# spdi (FI18193p1) in Drosophila melanogaster

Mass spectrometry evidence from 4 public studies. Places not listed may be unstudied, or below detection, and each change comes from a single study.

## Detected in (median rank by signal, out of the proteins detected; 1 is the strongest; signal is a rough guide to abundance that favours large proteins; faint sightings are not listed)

S2R+ cells [no. 1800 of 4200 (1 study)]
prepupa [no. 4000 of 6900 (1 study)]
larva [no. 3500 of 5000 (1 study)]

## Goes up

P. entomophila infection (16 h) vs uninfected [dissected guts of adult female Drosophila melanogaster]: 1.9× (n=5)

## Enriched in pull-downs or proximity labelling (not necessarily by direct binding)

MIM-Emerald pull-down vs yw control pull-down [anti-GFP pull-downs from salivary glands of third instar Drosophila melanogaster larvae]: 5.5× (n=4)